Rattus norvegicus Coiled-coil domain containing 58 (Predicted), isoform CRA_c (Ccdc58)

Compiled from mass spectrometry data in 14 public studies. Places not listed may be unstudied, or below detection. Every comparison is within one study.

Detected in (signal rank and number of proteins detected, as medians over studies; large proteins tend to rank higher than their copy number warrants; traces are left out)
• heart primordium  no. 1000 of 7200 (1 study)
• primitive heart tube  no. 1000 of 7100 (1 study)
• left ventricle  no. 1600 of 5400 (1 study)
• spermatids  no. 1500 of 4200 (1 study)
• spermatocytes  no. 1500 of 4300 (1 study)
• right ventricle  no. 1700 of 5300 (1 study)
• Sertoli cells  no. 1600 of 4400 (1 study)
• left atrium  no. 2000 of 5600 (1 study)
• heart left ventricle  no. 1500 of 3300 (2 studies, 1200 to 1800)
• right atrium  no. 2000 of 5700 (1 study)
• thymus  no. 1700 of 3800 (1 study)
• heart  no. 1900 of 4400 (2 studies, 1300 to 2400)
• PC12 cells  no. 1800 of 3600 (1 study)
• R28 cells  no. 2600 of 4200 (1 study)
• neurointermediate lobe of pituitary  no. 4100 of 7400 (2 studies)

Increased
• membrane-enriched fraction of rat L6 myoblast cell line differentiated into myotubes; 1 day of differentiation vs undifferentiated myoblasts: 1.4× (n=3)
• membrane-enriched fraction of rat L6 myoblast cell line differentiated into myotubes; 3 days of differentiation vs undifferentiated myoblasts: 2.4× (n=3)
• membrane-enriched fraction of rat L6 myoblast cell line differentiated into myotubes; 7-day myotubes vs undifferentiated myoblasts: 2.7× (n=3)

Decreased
• neonatal rat ventricular myocytes in culture; Tbx18 transduction vs GFP transduction: 1.9× (n=5)

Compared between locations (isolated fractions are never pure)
• heart tissue of rats; left atrium vs left ventricle: 1.6× lower (n=3)